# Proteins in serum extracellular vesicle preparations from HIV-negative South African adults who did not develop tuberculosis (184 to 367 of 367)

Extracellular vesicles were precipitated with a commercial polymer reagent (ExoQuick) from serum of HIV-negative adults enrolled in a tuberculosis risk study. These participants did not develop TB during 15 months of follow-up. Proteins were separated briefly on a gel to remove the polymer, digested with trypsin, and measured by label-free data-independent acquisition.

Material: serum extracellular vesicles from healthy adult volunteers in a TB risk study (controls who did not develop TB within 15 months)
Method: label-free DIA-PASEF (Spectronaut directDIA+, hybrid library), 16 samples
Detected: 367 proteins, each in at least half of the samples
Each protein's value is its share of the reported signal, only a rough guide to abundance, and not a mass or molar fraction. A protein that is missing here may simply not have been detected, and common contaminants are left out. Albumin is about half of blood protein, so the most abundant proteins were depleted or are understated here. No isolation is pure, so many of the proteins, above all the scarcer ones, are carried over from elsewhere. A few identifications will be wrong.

| gene | description | abundance (ppm) | detected in | usual location |
| --- | --- | --- | --- | --- |
| IGKV2D-29/IGKV2-29 | Immunoglobulin kappa variable 2D-29 | 75 | 16/16 | secreted and cell membrane |
| IGKV1-17 | Immunoglobulin kappa variable 1-17 | 74 | 16/16 | secreted and cell membrane |
| F11 | Coagulation factor XI | 74 | 16/16 | secreted |
| CD14 | Monocyte differentiation antigen CD14 | 73 | 16/16 | cell membrane and secreted |
| HABP2 | Factor VII-activating protease | 73 | 16/16 | secreted |
| TGFBI | Transforming growth factor-beta-induced protein ig-h3 | 70 | 16/16 | secreted and extracellular space |
| IGKV1-8 | Immunoglobulin kappa variable 1-8 | 69 | 16/16 | secreted and cell membrane |
| LBP | Lipopolysaccharide-binding protein | 68 | 16/16 | secreted and cytoplasmic granule membrane |
| MASP1 | Mannan-binding lectin serine protease 1 | 68 | 16/16 | secreted |
| SRGN | Serglycin | 68 | 16/16 | cytoplasmic granule and cytolytic granule |
| APOC1 | Apolipoprotein C-I | 67 | 16/16 | secreted |
| HGFAC | Hepatocyte growth factor activator serine protease | 66 | 16/16 | secreted |
| NID1 | Nidogen-1 | 63 | 16/16 | secreted and extracellular space |
| FCGR3A | Low affinity immunoglobulin gamma Fc region receptor III-A | 61 | 16/16 | cell membrane and secreted |
| IGHV1-69 | Immunoglobulin heavy variable 1-69 | 60 | 15/16 | secreted and cell membrane |
| CLEC3B | Tetranectin | 59 | 16/16 | secreted |
| MAN1A1 | Mannosyl-oligosaccharide 1,2-alpha-mannosidase IA | 59 | 16/16 | Golgi |
| VCAM1 | Vascular cell adhesion protein 1 | 56 | 16/16 | cell membrane and secreted |
| CRP | C-reactive protein | 55 | 16/16 | secreted |
| APMAP | Adipocyte plasma membrane-associated protein | 55 | 16/16 | membrane |
| CFHR5 | Complement factor H-related protein 5 | 53 | 15/16 | secreted |
| APOC4 | Apolipoprotein C-IV | 53 | 16/16 | secreted |
| TNC | Tenascin | 52 | 16/16 | secreted and extracellular space |
| UBB/UBC/RPS27A/… | Polyubiquitin-B | 52 | 16/16 | cytoplasm and nucleus |
| PTPRF | Receptor-type tyrosine-protein phosphatase F | 51 | 16/16 | membrane |
| CHL1 | Neural cell adhesion molecule L1-like protein | 51 | 16/16 | cell membrane and secreted |
| GPX3 | Glutathione peroxidase 3 | 49 | 16/16 | secreted |
| CNDP1 | Beta-Ala-His dipeptidase | 49 | 16/16 | secreted |
| CAT | Catalase | 49 | 16/16 | peroxisome |
| MBL2 | Mannose-binding protein C | 48 | 14/16 | secreted |
| NRP1 | Neuropilin-1 | 48 | 16/16 | secreted and mitochondrion |
| F9 | Coagulation factor IX | 48 | 16/16 | secreted |
| GP1BA | Platelet glycoprotein Ib alpha chain | 47 | 16/16 | membrane |
| F13B | Coagulation factor XIII B chain | 46 | 16/16 | secreted |
| CFHR1 | Complement factor H-related protein 1 | 46 | 16/16 | secreted |
| BCHE | Cholinesterase | 46 | 15/16 | secreted |
| IGKV1-16 | Immunoglobulin kappa variable 1-16 | 46 | 16/16 | secreted and cell membrane |
| PTPRJ | Receptor-type tyrosine-protein phosphatase eta | 46 | 15/16 | cell membrane and cell projection |
| VASN | Vasorin | 45 | 16/16 | membrane and secreted |
| QSOX1 | Sulfhydryl oxidase 1 | 45 | 16/16 | Golgi and secreted |
| ATRN | Attractin | 45 | 16/16 | cell membrane and secreted |
| ALDOA | Fructose-bisphosphate aldolase A | 45 | 16/16 | cytoplasm and myofibril |
| PROZ | Vitamin K-dependent protein Z | 45 | 16/16 | secreted |
| GP5 | Platelet glycoprotein V | 44 | 16/16 | membrane |
| SELL | L-selectin | 43 | 14/16 | cell membrane |
| PON3 | Serum paraoxonase/lactonase 3 | 42 | 16/16 | secreted and extracellular space |
| FCGBP | IgGFc-binding protein | 42 | 16/16 | secreted |
| GAPDH | Glyceraldehyde-3-phosphate dehydrogenase | 41 | 16/16 | cytoplasm and cytosol |
| PLXDC2 | Plexin domain-containing protein 2 | 41 | 16/16 | membrane |
| IGHV2-26 | Immunoglobulin heavy variable 2-26 | 38 | 16/16 | secreted and cell membrane |
| ENO1 | Alpha-enolase | 37 | 16/16 | cytoplasm and cell membrane |
| HSP90B1 | Endoplasmin | 37 | 15/16 | endoplasmic reticulum and sarcoplasmic reticulum lumen |
| CST3 | Cystatin-C | 37 | 16/16 | secreted |
| NCAM1 | Neural cell adhesion molecule 1 | 36 | 16/16 | cell membrane and secreted |
| H2BC12/H2BC12L/H2BC5/… | Histone H2B type 1-K | 36 | 16/16 | nucleus and chromosome |
| NID2 | Nidogen-2 | 35 | 14/16 | secreted and extracellular space |
| IGLV4-60 | Immunoglobulin lambda variable 4-60 | 35 | 16/16 | secreted and cell membrane |
| CDH13 | Cadherin-13 | 35 | 16/16 | cell membrane and cytoplasm |
| COL6A3 | Collagen alpha-3(VI) chain | 34 | 16/16 | secreted and extracellular space |
| LCP1 | Plastin-2 | 34 | 16/16 | cytoplasm and cytoskeleton |
| LYZ | Lysozyme C | 34 | 16/16 | secreted |
| OLFM1 | Noelin | 34 | 16/16 | secreted and synapse |
| ARG1 | Arginase-1 | 33 | 16/16 | cytoplasm and cytoplasmic granule |
| ALDOB | Fructose-bisphosphate aldolase B | 33 | 12/16 | cytoplasm and cytosol |
| POSTN | Periostin | 32 | 16/16 | Golgi and secreted |
| PRDX2 | Peroxiredoxin-2 | 32 | 16/16 | cytoplasm |
| CETP | Cholesteryl ester transfer protein | 31 | 16/16 | secreted |
| MENT | Protein MENT | 31 | 16/16 | secreted |
| SERPINA7 | Thyroxine-binding globulin | 30 | 16/16 | secreted |
| VCL | Vinculin | 29 | 16/16 | cell membrane and cell junction |
| IGLV2-33 | Probable non-functional immunoglobulin lambda variable 2-33 | 28 | 15/16 | secreted and cell membrane |
| CNTN1 | Contactin-1 | 27 | 16/16 | cell membrane |
| BPIFB1 | BPI fold-containing family B member 1 | 27 | 16/16 | secreted |
| MMP2 | 72 kDa type IV collagenase | 27 | 16/16 | secreted and extracellular space |
| MCAM | Cell surface glycoprotein MUC18 | 27 | 15/16 | membrane |
| ADAMTS13 | A disintegrin and metalloproteinase with thrombospondin motifs 13 | 27 | 15/16 | secreted |
| SHBG | Sex hormone-binding globulin | 26 | 16/16 | secreted |
| PCYOX1 | Prenylcysteine oxidase 1 | 26 | 16/16 | lysosome |
| SSC5D | Soluble scavenger receptor cysteine-rich domain-containing protein SSC5D | 26 | 16/16 | secreted and cytoplasm |
| MMP9 | Matrix metalloproteinase-9 | 26 | 16/16 | secreted and extracellular space |
| ANXA2 | Annexin A2 | 26 | 15/16 | secreted and extracellular space |
| CILP2 | Cartilage intermediate layer protein 2 | 26 | 16/16 | secreted and extracellular space |
| FABP5 | Fatty acid-binding protein 5 | 25 | 14/16 | cytoplasm and nucleus |
| HSPG2 | Basement membrane-specific heparan sulfate proteoglycan core protein | 25 | 16/16 | secreted and extracellular space |
| HSPA2 | Heat shock-related 70 kDa protein 2 | 25 | 15/16 | cytoplasm and cytoskeleton |
| LDHB | L-lactate dehydrogenase B chain | 25 | 16/16 | cytoplasm and mitochondrion |
| BTD | Biotinidase | 24 | 16/16 | secreted and extracellular space |
| H2AC4/H2AC11/H2AC7/… | Histone H2A type 1-B/E | 24 | 15/16 | nucleus and chromosome |
| ADAMTSL4 | ADAMTS-like protein 4 | 24 | 16/16 | secreted and extracellular space |
| HSPA1A/HSPA1B | Heat shock 70 kDa protein 1A | 24 | 16/16 | cytoplasm and nucleus |
| H4C1 | Histone H4 | 23 | 15/16 | nucleus and chromosome |
| PRDX1 | Peroxiredoxin-1 | 23 | 16/16 | cytoplasm and melanosome |
| APP | Amyloid-beta precursor protein | 23 | 15/16 | cell membrane and membrane |
| PLS3 | Plastin-3 | 23 | 15/16 | cytoplasm |
| PROC | Vitamin K-dependent protein C | 23 | 16/16 | secreted and Golgi |
| MPO | Myeloperoxidase | 22 | 16/16 | lysosome |
| MSN | Moesin | 22 | 16/16 | cell membrane and cytoplasm |
| DBH | Dopamine beta-hydroxylase | 22 | 15/16 | cytoplasmic vesicle and secretory vesicle lumen |
| ENPP2 | Autotaxin | 22 | 16/16 | secreted |
| MAN2A1 | Alpha-mannosidase 2 | 22 | 16/16 | Golgi |
| HLA-A | HLA class I histocompatibility antigen, A alpha chain | 22 | 16/16 | cell membrane and endoplasmic reticulum |
| DSP | Desmoplakin | 22 | 16/16 | cell junction and desmosome |
| DSG2 | Desmoglein-2 | 21 | 16/16 | cell membrane and cell junction |
| MMRN1 | Multimerin-1 | 21 | 16/16 | secreted |
| SOD3 | Extracellular superoxide dismutase [Cu-Zn] | 21 | 16/16 | secreted and extracellular space |
| SAA1 | Serum amyloid A-1 protein | 19 | 15/16 | secreted |
| TXN | Thioredoxin | 19 | 15/16 | nucleus and cytoplasm |
| CDH1 | Cadherin-1 | 19 | 15/16 | cell junction and adherens junction |
| TUBA1B/TUBA1A/TUBA1C | Tubulin alpha-1B chain | 19 | 12/16 | cytoplasm and cytoskeleton |
| TPM4 | Tropomyosin alpha-4 chain | 18 | 13/16 | cytoplasm and cytoskeleton |
| ANGPTL3 | Angiopoietin-related protein 3 | 18 | 14/16 | secreted and cell projection |
| FGB | Fibrinogen beta chain | 18 | 16/16 | secreted |
| GSS | Glutathione synthetase | 18 | 11/16 |  |
| IGKV1-39/IGKV1D-39 | Immunoglobulin kappa variable 1-39 | 18 | 14/16 | secreted and cell membrane |
| LDHA | L-lactate dehydrogenase A chain | 18 | 13/16 | cytoplasm |
| PEPD | Xaa-Pro dipeptidase | 17 | 11/16 |  |
| PDIA3 | Protein disulfide-isomerase A3 | 17 | 16/16 | endoplasmic reticulum and melanosome |
| S100A9 | Protein S100-A9 | 17 | 16/16 | secreted and cytoplasm |
| PKM | Pyruvate kinase PKM | 17 | 16/16 | cytoplasm and nucleus |
| SPP2 | Secreted phosphoprotein 24 | 17 | 15/16 | secreted |
| CFL1 | Cofilin-1 | 17 | 16/16 | nucleus and cytoplasm |
| CFD | Complement factor D | 16 | 16/16 | secreted |
| FLNA | Filamin-A | 16 | 16/16 | cytoplasm and cell cortex |
| F13A1 | Coagulation factor XIII A chain | 16 | 16/16 | cytoplasm and secreted |
| PTPRS | Receptor-type tyrosine-protein phosphatase S | 15 | 16/16 | cell membrane and cell projection |
| PCSK9 | Proprotein convertase subtilisin/kexin type 9 | 15 | 14/16 | cytoplasm and secreted |
| LTBP1 | Latent-transforming growth factor beta-binding protein 1 | 14 | 15/16 | secreted and extracellular space |
| APLP2 | Amyloid beta precursor like protein 2 | 14 | 11/16 | cell membrane and nucleus |
| CTSD | Cathepsin D | 14 | 14/16 | lysosome and melanosome |
| FTL | Ferritin light chain | 14 | 13/16 | cytoplasmic vesicle and autophagosome |
| P4HB | Protein disulfide-isomerase | 14 | 15/16 | endoplasmic reticulum and melanosome |
| CA1 | Carbonic anhydrase 1 | 14 | 15/16 | cytoplasm |
| GGCT | Gamma-glutamylcyclotransferase | 13 | 13/16 |  |
| FCGR3B | Low affinity immunoglobulin gamma Fc region receptor III-B | 13 | 15/16 | cell membrane and secreted |
| FGG | Fibrinogen gamma chain | 13 | 16/16 | secreted |
| ABI3BP | Target of Nesh-SH3 | 13 | 14/16 | secreted |
| EVPL | Envoplakin | 12 | 10/16 | cell junction and desmosome |
| ICAM1 | Intercellular adhesion molecule 1 | 12 | 15/16 | membrane |
| IGLV6-57 | Immunoglobulin lambda variable 6-57 | 12 | 15/16 | secreted and cell membrane |
| ACTN4 | Alpha-actinin-4 | 12 | 12/16 | nucleus and cytoplasm |
| YWHAB | 14-3-3 protein beta/alpha | 12 | 10/16 | cytoplasm and melanosome |
| SPARCL1 | SPARC-like protein 1 | 11 | 16/16 | secreted and extracellular space |
| EEF1A1/EEF1A1P5 | Elongation factor 1-alpha 1 | 11 | 11/16 | cytoplasm and nucleus |
| CALU | Calumenin | 11 | 9/16 | endoplasmic reticulum and Golgi |
| GNPTG | N-acetylglucosamine-1-phosphotransferase subunit gamma | 10 | 13/16 | secreted and Golgi |
| AHNAK | Neuroblast differentiation-associated protein AHNAK | 10 | 15/16 | nucleus |
| GGH | Gamma-glutamyl hydrolase | 9.8 | 15/16 | secreted and extracellular space |
| S100A8 | Protein S100-A8 | 9.7 | 14/16 | secreted and cytoplasm |
| EZR | Ezrin | 9.6 | 10/16 | apical cell membrane and cell projection |
| LRP1 | Prolow-density lipoprotein receptor-related protein 1 | 9.5 | 16/16 | cell membrane and membrane |
| CALR | Calreticulin | 9.4 | 14/16 | endoplasmic reticulum and cytoplasm |
| LTF | Lactotransferrin | 9.2 | 10/16 | secreted and cytoplasmic granule |
| IGHV1-24 | Immunoglobulin heavy variable 1-24 | 9.1 | 13/16 | secreted and cell membrane |
| TKT | Transketolase | 8.9 | 16/16 |  |
| HLA-C | HLA class I histocompatibility antigen, C alpha chain | 8.5 | 11/16 | cell membrane and endoplasmic reticulum |
| LGALS7 | Galectin-7 | 8.3 | 11/16 | cytoplasm and nucleus |
| IGLV5-52 | Immunoglobulin lambda variable 5-52 | 8.1 | 9/16 | secreted and cell membrane |
| SH3BGRL3 | SH3 domain-binding glutamic acid-rich-like protein 3 | 7.8 | 11/16 | cytoplasm and cytosol |
| HSPA8 | Heat shock cognate 71 kDa protein | 7.3 | 11/16 | cytoplasm and melanosome |
| CD109 | CD109 antigen | 7.2 | 14/16 | cell membrane |
| CKM | Creatine kinase M-type | 6.9 | 15/16 | cytoplasm |
| CORO1A | Coronin-1A | 6.8 | 11/16 | cytoplasm and cytoskeleton |
| ANTXR2 | Anthrax toxin receptor 2 | 6.5 | 13/16 | cell membrane and endoplasmic reticulum |
| TLN1 | Talin-1 | 6.3 | 16/16 | cell projection and ruffle membrane |
| GLIPR2 | Golgi-associated plant pathogenesis-related protein 1 | 6.3 | 10/16 | Golgi |
| KRT19 | Keratin, type I cytoskeletal 19 | 6.2 | 10/16 |  |
| IGHV2-5 | Immunoglobulin heavy variable 2-5 | 6 | 14/16 | secreted and cell membrane |
| PPIA | Peptidyl-prolyl cis-trans isomerase A | 5.9 | 12/16 | cytoplasm and secreted |
| JUP | Junction plakoglobin | 5.7 | 10/16 | cell junction and adherens junction |
| PI16 | Peptidase inhibitor 16 | 5.6 | 8/16 | secreted |
| MYH9 | Myosin-9 | 5.3 | 13/16 | cytoplasm and cytoskeleton |
| HSPB1 | Heat shock protein beta-1 | 5.2 | 11/16 | cytoplasm and nucleus |
| ANXA1 | Annexin A1 | 5.2 | 10/16 | nucleus and cytoplasm |
| HSP90AB1 | Heat shock protein HSP 90-beta | 5.2 | 9/16 | cytoplasm and melanosome |
| TUBB | Tubulin beta chain | 4.9 | 8/16 | cytoplasm and cytoskeleton |
| CALM1/CALM2/CALM3 | Calmodulin-1 | 4.8 | 8/16 | cytoplasm and cytoskeleton |
| PSMA1 | Proteasome subunit alpha type-1 | 4.8 | 8/16 | cytoplasm and nucleus |
| PGK1 | Phosphoglycerate kinase 1 | 4.4 | 10/16 | cytoplasm and cytosol |
| DMKN | Dermokine | 4.3 | 8/16 | secreted |
| HYOU1 | Hypoxia up-regulated protein 1 | 4 | 11/16 | endoplasmic reticulum |
| TPI1 | Triosephosphate isomerase | 3.8 | 9/16 | cytoplasm |
| ANPEP | Aminopeptidase N | 3.6 | 11/16 | cell membrane |
| YWHAZ | 14-3-3 protein zeta/delta | 3 | 12/16 | cytoplasm and melanosome |
| BLMH | Bleomycin hydrolase | 2.1 | 9/16 | cytoplasm and cytoplasmic granule |